**PLEOSDRAFT_1037406 (MFS general substrate transporter), Pleurotus ostreatus**

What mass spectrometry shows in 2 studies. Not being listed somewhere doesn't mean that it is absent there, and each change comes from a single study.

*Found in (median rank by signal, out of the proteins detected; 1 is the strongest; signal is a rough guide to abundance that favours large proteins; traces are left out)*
cultured cells: #2000 of 3500 (2 studies, 1600 to 2300)

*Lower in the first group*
xylose only vs glucose only as carbon source — Pleurotus ostreatus mycelium grown in submerged culture — 2.6-fold (n=2)
30% glucose/70% xylose vs glucose only as carbon source — Pleurotus ostreatus mycelium grown in submerged culture — 1.6-fold (n=2)